RTS2 (Zinc finger protein RTS2) in Saccharomyces cerevisiae [P40962]

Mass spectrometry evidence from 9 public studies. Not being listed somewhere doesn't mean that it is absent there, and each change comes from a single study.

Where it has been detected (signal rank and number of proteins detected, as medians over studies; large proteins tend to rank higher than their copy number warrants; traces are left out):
cultured cells [no. 2700 of 4000 (7 studies, 2100 to 3200)]

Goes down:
clarified lysate of Saccharomyces cerevisiae BY4742 cells from log-phase culture | desiccated and rehydrated soluble fraction vs total lysate | 1.5-fold (n=3)

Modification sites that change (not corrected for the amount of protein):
S147 phosphorylation (P40962): Saccharomyces cerevisiae wild-type cells grown in synthetic dextrose complete medium | nitrogen starvation vs exponential growth, wild type | 1.7-fold higher (n=6)
S148 phosphorylation (P40962): Saccharomyces cerevisiae wild-type cells grown in synthetic dextrose complete medium | nitrogen starvation vs exponential growth, wild type | 2-fold higher (n=6)